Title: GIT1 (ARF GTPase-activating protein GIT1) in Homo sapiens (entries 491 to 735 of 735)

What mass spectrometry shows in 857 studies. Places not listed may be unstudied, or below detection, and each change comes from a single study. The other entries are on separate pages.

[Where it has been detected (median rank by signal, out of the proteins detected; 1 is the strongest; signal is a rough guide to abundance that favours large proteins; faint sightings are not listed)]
DKFZ-BT66 cells | #3400 of 5700 (1 study)
pluripotent stem cells | #3300 of 5600 (1 study)
HepG2 cells | #3900 of 7700 (13 studies, middle half 2800 to 4200)
iPSC-derived midbrain progenitor cells | #3600 of 6700 (1 study)
vertebra bone marrow | #3300 of 5400 (1 study)
MDA-MB-231-LM2 cells | #3300 of 5600 (1 study)
IMR-90 cells | #3900 of 7500 (1 study)
SK-MEL-147 cells | #4000 of 8000 (1 study)
iPSC-derived cardiomyocytes | #4200 of 8800 (2 studies, 3700 to 4700)
Calu-3 cells | #3900 of 7400 (2 studies, 3600 to 4200)
MFM223 and MDA-MB-231 cells | #3800 of 6900 (1 study)
Calu-3 cells (Homo sapiens with Severe acute respiratory syndrome coronavirus 2) | #3900 of 7500 (2 studies, 3600 to 4200)
HEK293T cells (Homo sapiens with Severe acute respiratory syndrome coronavirus 2) | #3300 of 5200 (1 study)
Panc 10.05 cells | #3400 of 5500 (1 study)
right atrium | #3300 of 5200 (2 studies, 3100 to 3500)
metastatic pancreatic ductal adenocarcinoma tumor | #3800 of 7000 (1 study)
HEL cells | #3400 of 5500 (1 study)
peripheral blood leukemia cells | #3500 of 5600 (3 studies, 3000 to 3500)
trophectoderm-like cells | #4300 of 8600 (1 study)
aortic smooth muscle cells | #3300 of 5300 (1 study)
bone marrow mesenchymal stromal cells | #3500 of 5800 (1 study)
AMO-1 cells | #3400 of 5300 (1 study)
astrocytes | #3200 of 4800 (2 studies, 2500 to 3900)
Capan-2 cells | #3300 of 4900 (1 study)
EGI-1 cells | #3600 of 5800 (1 study)
H460 cells | #3800 of 6500 (1 study)
iPSC-derived cardiac cells | #3900 of 6800 (1 study)
OVCAR-3 cells | #4400 of 8700 (2 studies, 3800 to 5100)
OVCAR-8 cells | #3800 of 6300 (2 studies, 3400 to 4200)
left atrium | #3500 of 5300 (1 study)
craniopharyngioma | #3500 of 5300 (1 study)
peripheral blood AML blasts | #3600 of 5500 (1 study)
enteroids | #3800 of 6300 (1 study)
mesangial cells | #4000 of 6800 (1 study)
AGS cells | #3500 of 5300 (3 studies, 3100 to 3600)
tumor pericytes | #3700 of 5600 (1 study)
HFFF-TERT fibroblasts (Homo sapiens with human cytomegalovirus) | #3700 of 5800 (1 study)
LPS141 cells | #4500 of 8200 (1 study)
BE(2)-C cells | #4200 of 7400 (1 study)
colorectal tumor | #4900 of 10000 (1 study)
myocardium | #3800 of 6000 (1 study)
MCF7 and T47D cells | #4300 of 7400 (1 study)
pelvis bone marrow | #3700 of 5500 (1 study)
EBC-1 cells | #4200 of 7100 (1 study)
cultured cancer cells | #4600 of 8300 (1 study)
cancer-associated fibroblasts | #4200 of 6700 (2 studies, 3900 to 4400)
astrocytes (Homo sapiens with Severe acute respiratory syndrome coronavirus 2) | #3800 of 5600 (1 study)
KM12L4a cells | #3900 of 5600 (1 study)
astrocytes (Homo sapiens with Human immunodeficiency virus 1 with Severe acute respiratory syndrome coronavirus 2) | #3800 of 5600 (1 study)
NCI-H929 cells | #4800 of 8500 (1 study)
induced hepatocytes | #4000 of 5900 (1 study)
BLM cells | #4600 of 7700 (1 study)
SU.86.86 cells | #4700 of 7900 (1 study)
telencephalic organoids | #4100 of 5900 (1 study)
AC16 cells | #4300 of 6500 (2 studies, 4000 to 4600)
LM2 cells | #4600 of 7400 (1 study)
Huh7 cells (Homo sapiens with SARS coronavirus) | #4300 of 6500 (1 study)
hepatic stellate cells | #4300 of 6400 (1 study)
jejunal enterocytes | #4200 of 6200 (1 study)
cholangiocytes | #4600 of 7500 (1 study)
DU145 cells | #4200 of 6200 (2 studies, 4100 to 4400)
HFFF2 cells | #4500 of 6700 (1 study)
prostate cancer organoids | #4800 of 7100 (1 study)
OV231 cells | #5000 of 7200 (1 study)

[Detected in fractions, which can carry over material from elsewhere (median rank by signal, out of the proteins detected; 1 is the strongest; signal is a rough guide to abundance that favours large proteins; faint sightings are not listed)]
cerebral cortex, insoluble fraction | #190 of 1200 (1 study)
angular gyrus, sarkosyl-insoluble fraction | #590 of 7500 (1 study)
frontal cortex, sarkosyl-insoluble fraction | #320 of 2100 (1 study)
Jurkat cells, extracellular vesicles | #590 of 4600 (1 study)
HEK293T cells, FUS droplets | #530 of 2400 (1 study)
cerebral cortex, microvessels | #900 of 6100 (1 study)
cerebral cortex, synaptoneurosomes | #890 of 5400 (1 study)
glioblastoma cells, mitochondria-associated membranes | #1100 of 7500 (1 study)
brain, sarkosyl-insoluble fraction | #670 of 2500 (1 study)
angular gyrus, Sarkosyl-soluble fraction | #890 of 4000 (1 study)
retinal pigment epithelium, mitochondria-enriched fraction | #920 of 4100 (1 study)
LAPC-4 cells, extracellular vesicles | #1100 of 5600 (1 study)
iPSC-derived motor neurons, synaptosomes | #920 of 3300 (1 study)
spinal cord, synaptoneurosomes | #1500 of 5500 (1 study)

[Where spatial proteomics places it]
nucleus | CFBE41o- cells
actin cytoskeleton, cytosol | HEK293 cells
cytosol, including cytoskeleton | HCC827 cells
plasma membrane | HEK293 cells

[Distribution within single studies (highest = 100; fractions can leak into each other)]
SK-BR-3 cells 100, HCC1187 cells 75, MCF7 cells 65, LCC2 cells 60, down to HCC1937 cells 51
Kupffer cells 100, liver sinusoidal endothelial cells 38, hepatic stellate cells 19
RS4;11 cells 100, ME-1 cells 85, SET-2 cells 74, KG-1a cells 63, down to Mono-Mac-6 cells 31
SK-MEL-1 cells 100, A375 cells 83, G-361 cells 67, SK-MEL-3 cells 66, down to RPMI-7951 cells 24
COR-L24 cells 100, TT cells 64, SU.86.86 cells 9, KYSE-270 cells 1
embryonic stem cells 100
HUVEC 100, iPSC-derived endothelial cells 68, induced pluripotent stem cells 28
Jurkat cells 100, CAL-33 cells 66, HEK293T cells 38, SK-N-AS cells 30
stromal vascular fraction 100, white adipose tissue 49
HCT116 cells 100, RPE1 cells 78, U2OS cells 57, HEK293T cells 48
SNU-387 cells 100, HLF cells 96, HLE cells 92, PLC/PRF/5 cells 88, down to Hep3B cells 35
Jurkat cells 100, MCF7 cells 67, SK-MEL-2 cells 59, NCI-H1975 cells 55, down to BLM cells 24
MIA PaCa-2 cells 100, SW1990 cells 90, AsPC-1 cells 82, Panc 10.05 cells 80, down to HPAC cells 40
SNU-387 cells 100, HLF cells 97, HLE cells 93, PLC/PRF/5 cells 88, down to Hep3B cells 35
IGROV1 cells 100, OVSAHO cells 63, ES-2 cells 55, A2780 cells 53, down to CaOV3 cells 32
fractions of neural stem cells: cytosol 100, whole 88, nucleus 48

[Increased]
22Rv1 prostate cancer cells vs benign RWPE-1 cells, both in MEM — human 22Rv1 prostate cancer cells vs human RWPE-1 benign prostate epithelial cells — 1.9x (n=3)
actinomycin D + nutlin-3a vs untreated — human A549 lung carcinoma cells (lysate) — 3.3x (n=3)
day 43 vs day 0 of differentiation — human cerebral organoids derived from stem cells — 1.4x (n=4)
day 70 vs day 0 of differentiation — human cerebral organoids derived from stem cells — 1.6x (n=4)
day 120 vs day 0 of differentiation — human cerebral organoids derived from stem cells — 1.8x (n=4)
cortical organoids (IDMA medium) vs undifferentiated iPSCs — 10-week cortical organoids differentiated from human induced pluripotent stem cells vs human induced pluripotent stem cells (UCLiOO017-A-1 line) — 4.3x (n=3)
cortical organoids (BrainPhys medium) vs undifferentiated iPSCs — 10-week cortical organoids differentiated from human induced pluripotent stem cells vs human induced pluripotent stem cells (UCLiOO017-A-1 line) — 2.8x (n=3)
Torin vs DMSO — cultured human cells (FamC set) — 1.3x (n=4)
14 days of differentiation (PBS) vs undifferentiated — human neural stem cells differentiated in culture for 14 days vs human neural stem cells in culture — 1.7x (n=3)
MLN4924 vs DMSO in complete medium — human HEK293T cells — 1.6x (n=4)
Ngn2-induced neurons (18 days) vs hiPSCs — human hiPSC-derived Ngn2-induced neurons vs human hiPSCs — 2.8x (n=2)
day 15 vs day 9 of differentiation — human iPSC-derived NGN2-induced glial-free excitatory neurons (igNeurons) differentiated from iPSCs — 1.7x (n=3)
day 40 neurons vs undifferentiated iPSCs — human iPSC-derived NGN2-induced glial-free excitatory neurons (igNeurons) differentiated from iPSCs — 2.7x (n=3)
day 7 of neuronal induction vs undifferentiated iPSCs — human iPSC-derived cells carrying doxycycline-inducible NGN2, cultured feeder-free — 1.5x (n=3)
day 14 of neuronal induction vs undifferentiated iPSCs — human iPSC-derived cells carrying doxycycline-inducible NGN2, cultured feeder-free — 1.6x (n=3)
iPSC-derived endothelial cells (day 21) vs undifferentiated iPSCs — human iPSC-derived endothelial cells vs human induced pluripotent stem cells — 2.4x (n=3)
day 14 of neuronal differentiation vs undifferentiated iPSCs — human KOLF2.1J iPSCs differentiated into neurons in culture — 1.7x (n=5)
day 21 of neuronal differentiation vs undifferentiated iPSCs — human KOLF2.1J iPSCs differentiated into neurons in culture — 2.1x (n=5)
day 28 of neuronal differentiation vs undifferentiated iPSCs — human KOLF2.1J iPSCs differentiated into neurons in culture — 2.4x (n=5)
10-fold excess cysteine vs complete medium (24 h) — human K562 cells — 1.8x (n=4)
differentiation day 4 (96 h) vs proliferating myoblasts (day -1) — immortalized human KM155C25 skeletal muscle satellite cells — 1.4x (n=3)
hepatocellular carcinoma tumor vs adjacent non-tumor tissue — liver tissue from patients with hepatocellular carcinoma — 1.6x (n=124)
day 15 of differentiation vs day 0, wild type — human LUHMES cells differentiated towards neurons in culture — 2.1x (n=3)
radioresistant OE33R vs parental radiosensitive OE33P — human OE33 oesophageal adenocarcinoma cells — 1.6x (n=4)
MZ1-resistant vs parental — human SUM159 breast cancer cells — 2.2x (n=4)

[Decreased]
EBV infection (14 days) vs uninfected — primary B cells isolated from human peripheral blood and cultured — 1.3x (n=3)
EBV infection (28 days) vs uninfected — primary B cells isolated from human peripheral blood and cultured — 1.5x (n=3)
HA-tagged Orf9b expression vs mock, in TOM70 knockdown cells — human HEK293 cells grown on galactose medium — quantified only in KD mock (n=4)
PNPLA3-I148M vs wild-type PNPLA3 — human Hep3B hepatoma cells with endogenous PNPLA3 (HiBiT-tagged) — 1.3x (n=8)
miR-940 overexpression vs control pre-miR transfection — human HT-1080 fibrosarcoma cells — 2.7x (n=4)
induced hepatocytes vs iPSCs, both control — induced hepatocytes differentiated from human iPSCs in culture vs human induced pluripotent stem cells — 2.7x (n=5)
day 4 of differentiation vs day 0 iPSCs — human Ff-I01 iPSCs differentiated into hepatocyte-like cells in 2D culture — 1.6x (n=2)
day 7 of differentiation vs day 0 iPSCs — human Ff-I01 iPSCs differentiated into hepatocyte-like cells in 2D culture — 2.2x (n=3)
day 9 of differentiation vs day 0 iPSCs — human Ff-I01 iPSCs differentiated into hepatocyte-like cells in 2D culture — 1.6x (n=3)
day 11 of differentiation vs day 0 iPSCs — human Ff-I01 iPSCs differentiated into hepatocyte-like cells in 2D culture — 1.6x (n=3); this study has 3 more such comparisons
apical-out suspension culture vs Matrigel culture, both in differentiation medium for 6 days — human jejunal enteroids derived from adult stem cells — 1.7x (n=4)
imatinib-resistant ImR vs parental K562, both drug-free — human K562 chronic myeloid leukemia cells and their imatinib-resistant derivative ImR — 1.5x (n=4)
PUM2 siRNA vs non-targeting siRNA — human KGN granulosa tumor cells — 1.7x (n=3)
hepatocellular carcinoma vs intrahepatic cholangiocarcinoma on normal liver — fresh-frozen tumour tissue from patients with liver or bile duct cancers — 3.6x (n=6)
lung tumor vs normal tumor-adjacent tissue — lung tissue of non-small cell lung cancer patients — 1.5x (n=25)
palbociclib (7 days) vs DMSO — serum-free culture medium of human MDA-MB-231 breast cancer cells — 2.4x (n=3)
500 nM brequinar (7 days) vs DMSO — human PaTu-8902 pancreatic cancer cells — 1.5x (n=3)
5 uM brequinar (7 days) vs DMSO — human PaTu-8902 pancreatic cancer cells — 1.4x (n=3)
long-term zinc treatment vs untreated — human PC-3 prostate cancer cells — 1.5x (n=3)
palbociclib alone (enlarged) vs palbociclib plus Torin1 for 6 days — human RPE1 cells arrested in G1 with palbociclib — 1.4x (n=3)
FB23-2 (8 µM, 24 h) vs DMSO — patient-derived SU-DIPGXIII diffuse midline glioma cells — 1.7x (n=3)
H2O2 (60 min) vs untreated — chromatin fraction of human U2OS cells — 1.5x (n=4)
etoposide-resistant WERI-ETOR vs parental WERI-RB1 — human WERI-RB1 retinoblastoma cells — 1.6x (n=5)

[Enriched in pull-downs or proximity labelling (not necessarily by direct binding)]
anti-PP4C vs IgG, control shRNA — immunoprecipitates from human 59M ovarian cancer cells — 590x (n=3)
biotin labeling vs no biotin, both after bafilomycin A1 pretreatment — streptavidin pull-downs from human cells expressing miniTurbo-OPTN-GFP — 5.7x (n=4)
IQGAP3 promoter region 1 DNA pull-down vs control pull-down — biotinylated DNA pull-downs from nuclear extracts of human glioblastoma stem cells — quantified only in promoter region 1 (n=2)
IQGAP3 promoter region 2 DNA pull-down vs control pull-down — biotinylated DNA pull-downs from nuclear extracts of human glioblastoma stem cells — quantified only in promoter region 2 (n=2)
TurboID-PARP7 pull-down vs parental cells without TurboID — streptavidin pull-downs of biotinylated proteins from human HAP1 cells — quantified only in TurboID-PARP7 (n=3)
FLAG-NCK1 pull-down vs empty vector — anti-FLAG pull-downs from human HCT116 cells — 7.8x (n=6)
GFP-Scribble pull-down vs GFP alone — anti-GFP pull-downs from human HEK293 cells transfected with GFP or GFP-Scribble — quantified only in GFP-Scribble (n=3)
GFP-NRBP1 pull-down vs wild-type cells (no GFP), untreated — anti-GFP pull-downs from human HEK293 cells — 2.4x (n=5, technical repeats)
EGFP-MAST1 truncation mast27 pull-down vs EGFP alone — GFP-Trap pull-downs from human HEK293 cells overexpressing EGFP-tagged constructs — 260x (n=3)
EGFP-MAST1 truncation mast116 pull-down vs EGFP alone — GFP-Trap pull-downs from human HEK293 cells overexpressing EGFP-tagged constructs — 180x (n=3)
EGFP-MAST1 truncation mast168 pull-down vs EGFP alone — GFP-Trap pull-downs from human HEK293 cells overexpressing EGFP-tagged constructs — 170x (n=3)
FLAG-SCRIB pull-down vs control pull-down — anti-FLAG pull-downs from human HEK293T cells — 19000x (n=9)
APEX2-SEC12 vs APEX2 alone, in parental cells — human 293T cells expressing APEX2 alone or APEX2-tagged ER exit site components — quantified only in PAR SEC12 (n=4)
APEX2-SEC13 vs APEX2 alone, in parental cells — human 293T cells expressing APEX2 alone or APEX2-tagged ER exit site components — quantified only in PAR SEC13 (n=4)
APEX2-SEC23B vs APEX2 alone, in parental cells — human 293T cells expressing APEX2 alone or APEX2-tagged ER exit site components — quantified only in PAR SEC23B (n=4)
APEX2-SEC24A vs APEX2 alone, in parental cells — human 293T cells expressing APEX2 alone or APEX2-tagged ER exit site components — quantified only in PAR SEC24A (n=4); this study has 7 more such comparisons
PXN N-terminal proteoform pull-down vs eDHFR control — Virotrap particle anti-FLAG pull-downs from human HEK293T cells — quantified only in PXN proteoform (n=3)
wild-type ZFP36L1-APEX2 pull-down vs GFP-APEX2 control — streptavidin pull-downs of APEX2-labelled proteins from human HEK293T cells expressing APEX2 fusion constructs — 2.1x (n=3)
BioID2-LRRK2 pull-down vs BioID2 tag alone — BioID2 streptavidin pull-downs from human HEK293T cells — 4.2x (n=9)
TOMM22-FLAG pull-down vs empty vector pull-down — anti-FLAG pull-downs from mitochondria of human HEK293T cells — 2.1x (n=4)
MCP-HSF1-VIRF2 pull-down vs unfused MCP pull-down — anti-FLAG pull-downs from human HEK293T cells expressing dCas9 and a CXCR4-targeting gRNA — quantified only in HSF1-VIRF2 (n=4)
MCP-E1A-HSF1-MLLx3 pull-down vs unfused MCP pull-down — anti-FLAG pull-downs from human HEK293T cells expressing dCas9 and a CXCR4-targeting gRNA — quantified only in E1A-HSF1-MLLx3 (n=4)
FLAG-NCK1 pull-down vs empty vector — anti-FLAG pull-downs from human HKE3 cells — 6.2x (n=6)
CDK5RAP2 pull-down vs no-antibody control, DMSO-treated — centrosome-bait immunoprecipitates from iPSC-derived human neural stem cells (day 15) — quantified only in CDK5RAP2 DMSO (n=4)
CDK5RAP2 pull-down vs no-antibody control, both nocodazole-treated — centrosome-bait immunoprecipitates from iPSC-derived human neural stem cells (day 15) — quantified only in CDK5RAP2 nocodazole (n=4)
CDK5RAP2 pull-down vs no-antibody control — centrosome-bait immunoprecipitates from iPSC-derived human neurons (day 40) — quantified only in CDK5RAP2 (n=4)
UltraID-MALT1 wild type vs UltraID-P2A-MALT1 control — streptavidin pull-downs of biotin-labelled proteins from MALT1-knockout Jurkat cells reconstituted with UltraID constructs — quantified only in UltraID-MALT1 wt (n=3)
BirA-KINDLIN3 vs wild type, both with biotin — streptavidin pull-downs from human NB4 promyelocytic leukemia cells differentiated with ATRA for 7 days — quantified only in BirA-KINDLIN3 + biotin (n=3)
APEX2-CCNF biotinylation with biotin-phenol vs without biotin-phenol — streptavidin pull-downs from human SH-SY5Y cells stably expressing myc-APEX2-CCNF — quantified only in with biotin-phenol (n=3)

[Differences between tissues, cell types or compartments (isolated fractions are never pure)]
primary adipocytes vs stromal vascular fraction — Homo sapiens — 2.3x lower (n=7)
density fraction 4 (endo-lysosomal-enriched EVs) vs fraction 1 (plasma membrane-enriched EVs) — extracellular vesicles isolated by density gradient from postmortem brain tissue of individuals with Alzheimer's disease — 5.8x higher (n=8)
density fraction 8 vs fraction 1 — extracellular vesicles isolated by density gradient from postmortem brain tissue of individuals with Alzheimer's disease — 6.4x higher (n=5)
nucleus vs cytosol, resting cells — Homo sapiens CD4+ T cells — 2.7x lower (n=3)
membrane/organelle fraction vs cytosol, resting cells — Homo sapiens CD4+ T cells — 2x lower (n=3)
isolated cerebral vessels vs bulk cortical tissue — cortical brain tissue of healthy adult humans — 2.3x lower (n=4)
embryonic stem cells vs foreskin fibroblasts — Homo sapiens — quantified only in hESCs (n=3)
HLE cells vs PH5CH hepatocytes — Homo sapiens — 1.6x higher (n=3)
HUVECs vs iPSCs — Homo sapiens — 3.5x higher (n=3)
neurites vs somata, wild-type ZNF804A — Homo sapiens iPSC-derived cortical neurons — 1.5x higher (n=5)
nucleus vs whole cell input — human neural stem cells — 1.8x lower (n=4)
nucleus vs cytosol — human neural stem cells — 2.1x lower (n=4)
PC3 vs 22RV1 cells, both vehicle controls in full medium — Homo sapiens — 3.1x lower (n=2)
whole adipose tissue vs stromal vascular fraction — Homo sapiens — 1.6x lower (n=7)

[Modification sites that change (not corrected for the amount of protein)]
S361 phosphorylation (Q9Y2X7): 10% serum (10 min) vs untreated — human cardiac myocytes (HCM) in culture — 17x higher (n=4)
S362 phosphorylation (Q9Y2X7): hypoxia and glucose deprivation vs normoxia and glucose-replete — human 5637 bladder cancer cells — 1.9x higher (n=3)
S362 phosphorylation (Q9Y2X7): SARS-CoV-2 infection (24 h) vs mock — human A549-ACE2 cells — 2.9x higher (n=3)
S362 phosphorylation (Q9Y2X7): Salmonella infection (2 h) vs uninfected — human HCT116 cells — 1.8x higher (n=3)
S362 phosphorylation (Q9Y2X7): monkeypox virus infection (24 h) vs mock — human foreskin fibroblast HFF-1 cells — 3x higher (n=5)
S362 phosphorylation (Q9Y2X7): activation for 6 h vs unstimulated — human Jurkat T cells — 2.7x higher (n=3)
S362 phosphorylation (Q9Y2X7): activation for 18 h vs unstimulated — human Jurkat T cells — 3.3x higher (n=3)
S362 phosphorylation (Q9Y2X7): 18 nM carfilzomib (24 h) vs DMSO — human MM.1S multiple myeloma cells — 4.7x higher (n=3)
S385 phosphorylation (Q9Y2X7): LB-100 (4 µM, 12 h) vs untreated — human SW-480 colorectal adenocarcinoma cells — 1.7x lower (n=4)
S385 and/or S388 phosphorylation (Q9Y2X7): 2 µM rosiglitazone vs solvent control — differentiated human SGBS adipocytes at day 12 — 2.1x higher (n=4)
S385 and/or T392 phosphorylation (Q9Y2X7): DYRK1B-SFB overexpression (doxycycline, 36 h) vs DYRK1B control line — human RPE1 epithelial cells — 1.5x higher (n=2)
S388 phosphorylation (Q9Y2X7): USP7 inhibitor (4 h) vs untreated — human retinal pigment epithelial cells — 1.8x lower (n=2)
S388 phosphorylation (Q9Y2X7): okadaic acid vs untreated — human retinal pigment epithelial cells — 2.6x lower (n=3)
S388 phosphorylation (Q9Y2X7): DYRK1B-SFB overexpression (doxycycline, 36 h) vs DYRK1B control line — human RPE1 epithelial cells — 1.8x lower (n=2)
S388 phosphorylation (Q9Y2X7): LB-100 (4 µM, 12 h) vs untreated — human SW-480 colorectal adenocarcinoma cells — 2x lower (n=4)
S410 phosphorylation (Q9Y2X7): USP7 inhibitor (4 h) vs untreated — human retinal pigment epithelial cells — 1.4x lower (n=2)
S410 phosphorylation (Q9Y2X7): 2 µM rosiglitazone vs solvent control — differentiated human SGBS adipocytes at day 12 — 2.6x higher (n=4)
S410 phosphorylation (Q9Y2X7): 1 day vs 0 min of differentiation — human pluripotent stem cells differentiating into cerebral organoids — 1.4x higher (n=4)
S410 phosphorylation (Q9Y2X7): 4 days vs 0 min of differentiation — human pluripotent stem cells differentiating into cerebral organoids — 1.6x higher (n=4)
S410 phosphorylation (Q9Y2X7): 8 days vs 0 min of differentiation — human pluripotent stem cells differentiating into cerebral organoids — 1.5x higher (n=4)
S508 phosphorylation (Q9Y2X7): 10% serum (10 min) vs untreated — human cardiac myocytes (HCM) in culture — 2.5x higher (n=4)
S508 phosphorylation (Q9Y2X7): 10% serum (10 min) vs untreated — human DLD-1 cells — 1.6x higher (n=4)
S508 phosphorylation (Q9Y2X7): 10% serum (10 min) vs untreated — human HepG2 cells — 1.8x higher (n=4)
S508 phosphorylation (Q9Y2X7): 10% serum (10 min) vs untreated — human ML-1 cells — 1.5x higher (n=4)
S561 phosphorylation (Q9Y2X7): 10% serum (10 min) vs untreated — human ML-1 cells — 2.2x higher (n=4)
S561 phosphorylation (Q9Y2X7): MRTX1257 (72 h) vs DMSO — human SW837 colorectal cancer cells — 1.6x higher (n=4)
S571 phosphorylation (Q9Y2X7): hypoxia and glucose deprivation vs normoxia and glucose-replete — human 5637 bladder cancer cells — 1.8x lower (n=3)
S571 phosphorylation (Q9Y2X7): Salmonella infection (30 min) vs uninfected — human HCT116 cells — 1.8x lower (n=3)
S571 phosphorylation (Q9Y2X7): LB-100 (4 µM, 12 h) vs untreated — human SW-480 colorectal adenocarcinoma cells — 1.9x higher (n=4)
S592 phosphorylation (Q9Y2X7): hypoxia and glucose deprivation vs normoxia and glucose-replete — human 5637 bladder cancer cells — 3.7x lower (n=3)
S592 phosphorylation (Q9Y2X7): SARS-CoV-2 infection (24 h) vs mock — human A549-ACE2 cells — 1.7x higher (n=3)
S592 phosphorylation (Q9Y2X7): CRP-XL (10 µg/ml, 5 min) vs resting — washed blood platelets from healthy adult volunteers — 1.7x higher (n=5)
S592 phosphorylation (Q9Y2X7): 10% serum (10 min) vs untreated — human cardiac myocytes (HCM) in culture — 1.8x higher (n=4)
S592 phosphorylation (Q9Y2X7): 10% serum (10 min) vs untreated — human DLD-1 cells — 1.8x higher (n=4)
S592 phosphorylation (Q9Y2X7): 10% serum (10 min) vs untreated — human HaCaT cells — 1.7x higher (n=4)
S592 phosphorylation (Q9Y2X7): activation for 15 min vs unstimulated — human Jurkat T cells — 2.1x higher (n=3)
S592 phosphorylation (Q9Y2X7): okadaic acid vs untreated — human retinal pigment epithelial cells — 1.6x lower (n=3)
S596 phosphorylation (Q9Y2X7): MRTX1257 (24 h) vs DMSO — human NCI-H358 lung cancer cells — 1.4x higher (n=4)
S596 phosphorylation (Q9Y2X7): activation for 15 min vs unstimulated — human Jurkat T cells — 2.1x higher (n=3)
S596 phosphorylation (Q9Y2X7): activation for 6 h vs unstimulated — human Jurkat T cells — 1.9x higher (n=3)
S596 phosphorylation (Q9Y2X7): cisplatin for 24 h vs untreated, V5-CT45 cells — human OVCAR5 ovarian cancer cells — 2x higher (n=4)
S596 phosphorylation (Q9Y2X7): okadaic acid vs untreated — human retinal pigment epithelial cells — 1.4x higher (n=3)
S596 phosphorylation (Q9Y2X7): DYRK1B-SFB overexpression (doxycycline, 36 h) vs DYRK1B control line — human RPE1 epithelial cells — 1.4x higher (n=2)
S596 phosphorylation (Q9Y2X7): 2 µM rosiglitazone vs solvent control — differentiated human SGBS adipocytes at day 12 — 6.4x higher (n=4)
S596 phosphorylation (Q9Y2X7): MRTX1257 (24 h) vs DMSO — human SW837 colorectal cancer cells — 1.3x higher (n=4)
T480 phosphorylation (Q9Y2X7): 30 min anti-IgM stimulation vs unstimulated, both with DMSO solvent — human BL-2 Burkitt lymphoma cells — 1.3x higher (n=2)
T480 phosphorylation (Q9Y2X7): DYRK1A(WT)-SFB overexpression vs parental — human RPE-1 retinal pigment epithelial cells — 2.2x higher (n=4)
T480 phosphorylation (Q9Y2X7): kinase-dead DYRK1A(K188R)-SFB vs wild-type DYRK1A-SFB overexpression — human RPE-1 retinal pigment epithelial cells — 2.6x lower (n=4)
T601 phosphorylation (Q9Y2X7): 30 min anti-IgM stimulation vs unstimulated, both with DMSO solvent — human BL-2 Burkitt lymphoma cells — 1.7x higher (n=2)
Y321 phosphorylation (Q9Y2X7): 10% serum (10 min) vs untreated — human HaCaT cells — 8.8x higher (n=4)
Y545 tyrosine phosphorylation (Q9Y2X7): CSK inhibitor (120 min) vs DMSO — human DOHH2 B-cell lymphoma cells — 2.4x lower (n=3)
Y545 phosphorylation (Q9Y2X7): 10% serum (10 min) vs untreated — human HaCaT cells — 7.1x lower (n=4)
Y545 tyrosine phosphorylation (Q9Y2X7): CSK inhibitor (120 min) vs DMSO — human HBL1 B-cell lymphoma cells — 2.4x lower (n=3)
Y545 tyrosine phosphorylation (Q9Y2X7): 3-IB-PP1 (15 min) vs DMSO — human TMD8 B-cell lymphoma cells expressing analog-sensitive CSK-T266G — 1.6x higher (n=2)
Y598 phosphorylation (Q9Y2X7): okadaic acid vs untreated — human retinal pigment epithelial cells — 1.4x higher (n=3)
Y598 phosphorylation (Q9Y2X7): DYRK1B-SFB overexpression (doxycycline, 36 h) vs DYRK1B control line — human RPE1 epithelial cells — 2.1x higher (n=2)